# Bos taurus Heat shock protein family A (Hsp70) member 4 like (HSPA4L)

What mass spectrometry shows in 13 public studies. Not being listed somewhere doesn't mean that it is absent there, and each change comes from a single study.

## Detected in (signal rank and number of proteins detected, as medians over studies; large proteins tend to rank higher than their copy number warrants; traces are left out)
  8-12 cell embryo — #150 of 1600 (1 study)
  4-6 cell embryo — #160 of 1600 (1 study)
  rumen epithelium — #260 of 3000 (1 study)
  arcuate nucleus — #310 of 4300 (1 study)
  oocytes — #170 of 840 (1 study)
  embryo — #250 of 1700 (1 study)
  cerebral cortex — #360 of 1200 (1 study)
  sperm — #770 of 1700 (3 studies, 610 to 810)
  blastocyst — #930 of 2000 (1 study)
  granulosa cells — #1400 of 4100 (1 study)
  vitreous humor — #790 of 1200 (1 study)
  anterior pituitary — #1500 of 3800 (1 study)

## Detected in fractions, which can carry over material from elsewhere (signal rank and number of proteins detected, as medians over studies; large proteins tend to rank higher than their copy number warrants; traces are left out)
  rod outer segments, membranes — #610 of 2900 (1 study)

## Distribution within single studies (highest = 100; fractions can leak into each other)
  8-12 cell embryo 100, 4-6 cell embryo 96, blastocyst 29

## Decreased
  pools of 4 in vivo-developed embryos from Holstein donor cows | blastocyst vs 8-12 cell stage | 2.6x (n=4)